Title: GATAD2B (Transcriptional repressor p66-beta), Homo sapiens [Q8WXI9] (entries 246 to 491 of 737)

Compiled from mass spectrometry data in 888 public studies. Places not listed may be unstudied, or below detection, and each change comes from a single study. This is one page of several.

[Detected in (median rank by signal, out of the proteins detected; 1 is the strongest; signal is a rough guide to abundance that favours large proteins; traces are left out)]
• NB4 cells [rank 2200 of 6000 (1 study)]
• RKO cells [rank 2200 of 5900 (7 studies, 1100 to 3600)]
• colon cancer cells [rank 2300 of 6100 (1 study)]
• PC-3 cells [rank 2400 of 6600 (8 studies, middle half 1900 to 2500)]
• bone marrow plasma cells [rank 2100 of 4900 (2 studies, 1600 to 2500)]
• A431/CCKBR cells [rank 1700 of 3500 (1 study)]
• Ewing sarcoma xenograft tumors (Homo sapiens with Mus musculus) [rank 2200 of 5600 (1 study)]
• OMM2.5 cells [rank 1700 of 3400 (1 study)]
• leukemic stem/progenitor cells [rank 2600 of 7800 (1 study)]
• MDA-MB-231 cells [rank 2100 of 5100 (27 studies, middle half 1800 to 2400)]
• activated CD4+ T cells [rank 1700 of 3400 (1 study)]
• OCI-AML2 cells [rank 2100 of 5200 (2 studies, 2000 to 2300)]
• mesangial cells [rank 2400 of 6800 (1 study)]
• BT40 cells [rank 2000 of 4600 (1 study)]
• Caco-2 cells (Homo sapiens with Severe acute respiratory syndrome coronavirus 2) [rank 2100 of 5200 (3 studies, 1800 to 2700)]
• melanoma [rank 2600 of 7300 (3 studies, 2400 to 4700)]
• WM-266-4 cells [rank 1500 of 2500 (1 study)]
• pheochromocytoma cells [rank 1800 of 3600 (1 study)]
• OVCAR-8 cells [rank 2300 of 6000 (3 studies, 1300 to 2400)]
• PEO1 cells [rank 2400 of 6300 (1 study)]
• U251 cells [rank 2500 of 6600 (2 studies, 1800 to 3100)]
• NCI-H1650 cells [rank 1800 of 3300 (1 study)]
• PANC-1 cells [rank 2700 of 7800 (3 studies, 2000 to 3300)]
• ovarian tumor [rank 2600 of 7300 (3 studies, 1800 to 3300)]
• breast tumor [rank 2000 of 4400 (6 studies, 1400 to 3100)]
• SKM-1 cells [rank 2400 of 6000 (1 study)]
• MFM223 and MDA-MB-231 cells [rank 2500 of 6900 (1 study)]
• luminal progenitor cells [rank 2300 of 5800 (1 study)]
• Caki-1 cells [rank 1800 of 3400 (1 study)]
• A549-ACE2 cells (Homo sapiens with Severe acute respiratory syndrome coronavirus 2) [rank 2300 of 5700 (3 studies, 2200 to 2800)]
• A549 cells (Homo sapiens with Simian adenovirus Y25 with Severe acute respiratory syndrome coronavirus 2) [rank 2500 of 6400 (1 study)]
• A549-ACE2 cells (Homo sapiens with Severe acute respiratory syndrome-related coronavirus) [rank 2300 of 5700 (1 study)]
• A549-ACE2 cells [rank 2300 of 5700 (3 studies, 2300 to 2800)]
• OMM2.3 cells [rank 1800 of 3300 (1 study)]
• KURAMOCHI cells [rank 2200 of 5100 (1 study)]
• CuFi-5 cells [rank 1900 of 3700 (1 study)]
• NCI-H1568 cells [rank 2600 of 7200 (1 study)]
• A-498 cells [rank 2300 of 5300 (2 studies, 2100 to 2400)]
• 92-1 cells [rank 1700 of 2900 (1 study)]
• IMR-32 cells [rank 1800 of 3200 (1 study)]
• glioblastoma cells [rank 2500 of 6400 (5 studies, 1900 to 3500)]
• monocyte-derived macrophages [rank 2500 of 6200 (2 studies, 1900 to 3000)]
• SIG-M5 cells [rank 2400 of 5800 (1 study)]
• LS174T cells [rank 2200 of 4700 (2 studies, 2000 to 2300)]
• NLF cells [rank 1900 of 3600 (1 study)]
• ME-1 cells [rank 2400 of 5800 (1 study)]
• kidney organoids [rank 2000 of 3800 (2 studies, 1000 to 2900)]
• fibroblasts (Homo sapiens with human cytomegalovirus) [rank 2600 of 6600 (1 study)]
• hTERT RPE-1 cells [rank 2700 of 7100 (3 studies, 2100 to 3800)]
• 1411H cells [rank 1400 of 2100 (1 study)]
• H4 neuroglioma cells [rank 1900 of 3500 (1 study)]
• MelJuSo cells [rank 2300 of 5000 (2 studies, 1200 to 3300)]
• MUTZ-3 cells [rank 2100 of 4200 (1 study)]
• BT-20 cells [rank 2900 of 8100 (1 study)]
• LGG275 astrocytoma cells [rank 2300 of 5300 (1 study)]
• OE33 cells [rank 2400 of 5500 (1 study)]
• pericytes (Homo sapiens with Severe acute respiratory syndrome coronavirus 2) [rank 2600 of 6500 (1 study)]
• breast [rank 2500 of 5900 (1 study)]
• RH36 cells [rank 2100 of 4300 (1 study)]
• CD4+ CAR-T cells [rank 2300 of 5100 (1 study)]
• pericytes (Homo sapiens with Human immunodeficiency virus 1 with Severe acute respiratory syndrome coronavirus 2) [rank 2600 of 6500 (1 study)]
• CD4+CCR6+ T cells [rank 2300 of 5000 (1 study)]
• ACHN cells [rank 1900 of 3400 (1 study)]
• colon organoids [rank 2800 of 7500 (1 study)]
• SW1710 cells [rank 1600 of 2500 (1 study)]
• SU.86.86 cells [rank 2900 of 7900 (1 study)]
• DAOY cells [rank 2500 of 5900 (2 studies, 1700 to 3300)]
• A549-hACE2 cells [rank 2700 of 6700 (1 study)]
• 451Lu cells [rank 2100 of 4000 (1 study)]
• HUVEC [rank 2800 of 7500 (4 studies, 2600 to 4000)]
• breast cell lines [rank 1600 of 2300 (1 study)]
• SW48 cells [rank 1900 of 3400 (1 study)]
• UPMM3 cells [rank 1900 of 3200 (1 study)]
• induced neurons [rank 2900 of 7600 (3 studies, 1600 to 5300)]
• MOLM-13 cells [rank 2500 of 5800 (3 studies, 1500 to 2500)]
• H1299 cells [rank 2800 of 7300 (3 studies, 2700 to 3900)]
• AML cells [rank 2500 of 5800 (4 studies, 1200 to 3300)]
• iPSC-derived neurons [rank 2700 of 6800 (6 studies, 1800 to 4800)]
• T cells [rank 2100 of 4200 (6 studies, 1200 to 2700)]
• lymphoma cell lines [rank 3200 of 9100 (1 study)]
• SCC-25 cells [rank 1900 of 3300 (1 study)]
• A549-hACE2 cells (Homo sapiens with Severe acute respiratory syndrome coronavirus 2) [rank 2700 of 6700 (1 study)]
• A549 cells (Homo sapiens with Influenza A virus) [rank 3100 of 8800 (2 studies, 2600 to 3600)]
• Huh1 cells [rank 2600 of 5900 (2 studies, 2500 to 2600)]
• esophagus [rank 2600 of 6000 (1 study)]
• HT-1080 cells [rank 2400 of 5000 (5 studies, 1900 to 2800)]
• TEX cells [rank 2700 of 6800 (1 study)]
• kidney tubules [rank 2400 of 5000 (1 study)]
• AsPC-1 cells [rank 2500 of 5300 (2 studies, 1800 to 3100)]
• Huh7 cells (Homo sapiens with SARS coronavirus) [rank 2700 of 6500 (1 study)]
• SK-N-SH cells (Homo sapiens with Severe acute respiratory syndrome coronavirus 2) [rank 2300 of 4600 (1 study)]
• LNCaP cells [rank 2600 of 6000 (5 studies, 940 to 3300)]
• endometrium [rank 2100 of 4000 (1 study)]
• colorectal adenoma [rank 2700 of 6300 (2 studies, 1800 to 3500)]
• THP-1 macrophages [rank 2500 of 5500 (5 studies, 1600 to 3600)]
• pluripotent stem cell-derived neurons [rank 2200 of 4100 (1 study)]
• K562 cells [rank 2700 of 6200 (20 studies, middle half 1600 to 3100)]
• dermal fibroblasts [rank 2800 of 6400 (3 studies, 1400 to 3400)]
• SW1990 cells [rank 2900 of 7000 (1 study)]
• stem cell-derived cerebral organoids [rank 2600 of 5600 (1 study)]
• fibroblasts (Homo sapiens with Human betaherpesvirus 5) [rank 2900 of 6900 (1 study)]
• Expi293F cells [rank 2000 of 3400 (1 study)]
• LM2 cells [rank 3000 of 7400 (1 study)]
• EOL-1 cells [rank 2600 of 5900 (1 study)]
• LPS141 cells [rank 2800 of 6600 (1 study)]
• mesenchymal stem cells [rank 2900 of 6900 (2 studies, 2000 to 3700)]
• ML-2 cells [rank 2600 of 5800 (1 study)]
• keratinocytes [rank 2300 of 4200 (2 studies, 1700 to 2800)]
• BeWo b30 cells [rank 2200 of 4000 (1 study)]
• MV4-11 cells [rank 2800 of 6300 (6 studies, 1400 to 4200)]
• UM-UC-3 cells [rank 2000 of 3100 (1 study)]
• A549 cells [rank 2900 of 6700 (22 studies, middle half 2400 to 3500)]
• lung [rank 3500 of 9800 (2 studies, 3100 to 3900)]
• TIG-3 cells [rank 2900 of 6700 (1 study)]
• ARPE-19 cells [rank 3200 of 8300 (1 study)]
• iPSC-derived microglia [rank 2900 of 6700 (2 studies, 2200 to 3600)]
• urothelial tumoroids [rank 2200 of 3800 (1 study)]
• Caki-2 cells [rank 2000 of 3300 (1 study)]
• induced pluripotent stem cells [rank 3100 of 7500 (14 studies, middle half 2200 to 3800)]
• MRC-5 cells (Homo sapiens with Simian adenovirus Y25 with Severe acute respiratory syndrome coronavirus 2) [rank 2700 of 5900 (1 study)]
• MRC-5 cells [rank 2700 of 5900 (1 study)]
• WaGa cells (Homo sapiens with Merkel cell polyomavirus) [rank 2300 of 4200 (1 study)]
• DKFZ-BT66 cells [rank 2700 of 5700 (1 study)]
• H9 embryonic stem cells [rank 2400 of 4600 (1 study)]
• Caco-2 cells [rank 2600 of 5200 (5 studies, 2100 to 3300)]
• HFF-1 cells (Homo sapiens with Human betaherpesvirus 5) [rank 2500 of 5100 (1 study)]
• Panc 10.05 cells [rank 2600 of 5500 (1 study)]
• pancreatic neuroendocrine neoplasm [rank 3000 of 7000 (1 study)]
• liver [rank 2900 of 6500 (2 studies, 2000 to 3800)]
• ES-2 cells [rank 2500 of 4800 (1 study)]
• GSC456 glioblastoma stem cells [rank 3000 of 7000 (1 study)]
• articular chondrocytes [rank 3100 of 7200 (1 study)]
• PeTa cells [rank 2200 of 3700 (1 study)]
• HK-2 cells (Homo sapiens with Severe acute respiratory syndrome coronavirus 2) [rank 2400 of 4300 (1 study)]
• RPTEC/TERT1 cells [rank 2300 of 4000 (1 study)]
• cardiac organoids [rank 2600 of 5200 (2 studies, 1800 to 3400)]
• liver sinusoidal endothelial cells [rank 3000 of 6800 (1 study)]
• cerebral organoids [rank 2800 of 6100 (7 studies, 1100 to 4000)]
• trophectoderm-like cells [rank 3400 of 8600 (1 study)]
• endothelial cells [rank 2400 of 4300 (1 study)]
• foreskin fibroblasts [rank 2600 of 4900 (2 studies, 1700 to 3400)]
• HFF-1 cells [rank 3100 of 7200 (2 studies, 2300 to 3900)]
• DU145 cells [rank 2900 of 6200 (2 studies, 2500 to 3300)]
• kidney tubular epithelial cells [rank 3500 of 9200 (1 study)]
• midbrain organoids [rank 2900 of 6300 (1 study)]
• bone marrow mesenchymal stem cells [rank 3100 of 7100 (1 study)]
• HFFF2 cells (Homo sapiens with Human betaherpesvirus 5) [rank 3000 of 6800 (1 study)]
• H1792 cells [rank 2000 of 2900 (1 study)]
• coronary artery endothelial cells [rank 2500 of 4800 (2 studies, 2400 to 2600)]
• astrocytes [rank 2300 of 4000 (2 studies, 1600 to 3100)]
• differentiated neural progenitor cells [rank 2800 of 5900 (1 study)]
• skin-derived mast cells [rank 2400 of 4100 (1 study)]
• QBI-293 cells [rank 3100 of 7000 (1 study)]
• HFFF-TERT fibroblasts (Homo sapiens with human cytomegalovirus) [rank 3200 of 7300 (1 study)]
• pericytes [rank 3000 of 6500 (1 study)]
• A549 cells (Homo sapiens with Human adenovirus C serotype 5) [rank 2800 of 5600 (1 study)]
• OV231 cells [rank 3200 of 7200 (1 study)]
• Huh7 xenograft tumor (Homo sapiens with Mus musculus) [rank 2500 of 4400 (1 study)]
• astrocytes (Homo sapiens with Human immunodeficiency virus 1 with Severe acute respiratory syndrome coronavirus 2) [rank 2800 of 5600 (1 study)]
• urothelial cells (Homo sapiens with BK polyomavirus) [rank 3300 of 7500 (1 study)]
• A549 cells (Homo sapiens with Severe acute respiratory syndrome coronavirus 2) [rank 2300 of 3600 (3 studies, 2000 to 2500)]
• hematopoietic stem cells [rank 2200 of 3500 (1 study)]
• IGROV1 cells [rank 2700 of 5200 (1 study)]
• ECRF24 cells [rank 2200 of 3300 (1 study)]
• hCMEC/D3 cells [rank 2800 of 5500 (2 studies, 2100 to 3500)]
• myoblasts (Homo sapiens with Zika virus) [rank 2200 of 3300 (1 study)]
• osteoblasts [rank 3200 of 7100 (1 study)]
• HFFF-TERT fibroblasts (Homo sapiens with Vaccinia virus) [rank 3200 of 6900 (2 studies, 2700 to 3600)]
• OVSAHO cells [rank 2700 of 5000 (1 study)]
• HSMM-C3 cells [rank 2500 of 4100 (1 study)]
• SeAx cells [rank 2300 of 3500 (1 study)]
• pancreatic cancer cells [rank 3000 of 6300 (3 studies, 1400 to 4300)]
• mammary epithelial and breast cancer cell lines [rank 2500 of 4300 (1 study)]
• renal proximal tubular epithelial cells (Homo sapiens with BK polyomavirus) [rank 3300 of 7500 (1 study)]
• DKFZ-BT40 cells [rank 2900 of 5600 (1 study)]
• KM12 cells [rank 3200 of 6700 (1 study)]
• MKL-1 cells (Homo sapiens with Merkel cell polyomavirus) [rank 2400 of 3900 (1 study)]
• urothelial cells [rank 3400 of 7500 (1 study)]
• myoblasts [rank 2300 of 3400 (1 study)]
• HFFF-TERT fibroblasts [rank 3200 of 6900 (2 studies, 2700 to 3700)]
• glioblastoma tumor [rank 2200 of 3100 (1 study)]
• N/TERT keratinocytes [rank 2700 of 4700 (1 study)]
• astrocytes (Homo sapiens with Severe acute respiratory syndrome coronavirus 2) [rank 2900 of 5600 (1 study)]
• renal proximal tubular epithelial cells [rank 3400 of 7500 (1 study)]
• enteroids [rank 3100 of 6300 (1 study)]
• NCI-H2030 cells [rank 2900 of 5600 (2 studies, 2600 to 3300)]
• MEL202 R625G-DEG cells [rank 3500 of 7900 (1 study)]
• CaOV3 cells [rank 2800 of 5000 (1 study)]
• HepG2 cells [rank 3300 of 7000 (16 studies, middle half 2300 to 3600)]
• oral squamous cell carcinoma [rank 2700 of 4600 (1 study)]
• MIA PaCa-2 cells [rank 3100 of 6100 (8 studies, middle half 3000 to 3200)]
• HEK293T cells (Homo sapiens with Severe acute respiratory syndrome coronavirus 2) [rank 2900 of 5200 (1 study)]
• skin fibroblasts [rank 2800 of 4900 (4 studies, 1400 to 3200)]
• tonsil [rank 2800 of 5000 (1 study)]
• lung tumor [rank 3300 of 6800 (2 studies, 3200 to 3400)]
• Burkitt lymphoma tumor [rank 2800 of 4900 (1 study)]
• K029A cells [rank 3300 of 6600 (1 study)]
• transplanted colon organoids [rank 2700 of 4700 (1 study)]
• brain microvascular endothelial cells [rank 2900 of 5100 (4 studies, 2300 to 4300)]
• AGS cells [rank 2900 of 5300 (3 studies, 2500 to 3500)]
• urothelial tumor cells [rank 2500 of 3700 (1 study)]
• hESC-derived organoids [rank 3400 of 7200 (1 study)]
• DLD-1 cells [rank 2600 of 4200 (8 studies, middle half 2100 to 2900)]
• prostate cancer organoids [rank 3400 of 7100 (1 study)]
• GAMG cells [rank 3500 of 7400 (1 study)]
• adrenal gland [rank 3400 of 6900 (2 studies, 2600 to 4300)]
• valve interstitial cells [rank 3600 of 7600 (1 study)]
• head and neck squamous cell carcinoma tumor [rank 4000 of 9200 (1 study)]
• colorectal tumor [rank 4200 of 10000 (1 study)]
• low-grade serous ovarian carcinoma cell lines [rank 3100 of 5500 (1 study)]
• hepatic stellate cells [rank 3400 of 6400 (1 study)]
• NCI-H292 cells [rank 3200 of 6000 (1 study)]
• IMR-90 cells [rank 3600 of 7500 (1 study)]
• dentate gyrus [rank 3000 of 4900 (1 study)]
• 143B cells [rank 2900 of 4500 (1 study)]
• aortic endothelial cells [rank 3300 of 6100 (2 studies, 2400 to 4300)]
• brain [rank 3200 of 5500 (2 studies, 2900 to 3400)]
• KM12L4a cells [rank 3200 of 5600 (1 study)]
• pancreatic tumor [rank 3900 of 8200 (2 studies, 3600 to 4200)]
• microglia [rank 3700 of 7200 (1 study)]
• iPSC-derived cardiac cells [rank 3600 of 6800 (1 study)]
• skin [rank 3100 of 5200 (1 study)]
• cancer-associated fibroblasts [rank 3500 of 6700 (2 studies, 3300 to 3800)]
• fibroblasts (Homo sapiens with Murine respirovirus) [rank 3700 of 7300 (1 study)]
• KGN cells [rank 2900 of 4600 (2 studies, 2700 to 3100)]
• SiHa cells (Homo sapiens with Human papillomavirus type 16) [rank 2700 of 3900 (1 study)]
• NT2-D1 cells [rank 3000 of 4800 (1 study)]
• H441 cells [rank 3800 of 7700 (2 studies, 3400 to 4200)]
• fibroblasts [rank 3700 of 7300 (3 studies, 3000 to 4200)]
• pancreatic islets [rank 3600 of 6900 (1 study)]
• tumor pericytes [rank 3300 of 5600 (1 study)]
• thoracic aorta [rank 3700 of 6800 (1 study)]
• HPAC cells [rank 3500 of 6100 (1 study)]
• dental pulp stem cells [rank 3000 of 4400 (1 study)]
• U-87 MG cells [rank 4000 of 7900 (2 studies, 3500 to 4400)]
• exocrine pancreas [rank 3700 of 6700 (1 study)]
• bronchial epithelial cells [rank 3300 of 5500 (1 study)]
• RPE1 cells [rank 3300 of 5100 (2 studies, 2800 to 3800)]
• A549 cells (Homo sapiens with Influenza B virus) [rank 3300 of 5300 (1 study)]
• stem cell-derived islets [rank 3100 of 4700 (1 study)]
• iPSC-derived midbrain progenitor cells [rank 3800 of 6700 (1 study)]
• OV81.2 cells [rank 3900 of 7200 (1 study)]
• hepatocytes [rank 3300 of 5200 (2 studies)]
• pluripotent stem cells [rank 3500 of 5600 (1 study)]
• synovial membrane [rank 3900 of 7000 (1 study)]
• umbilical vein endothelial cells [rank 3500 of 5600 (2 studies, 3100 to 3900)]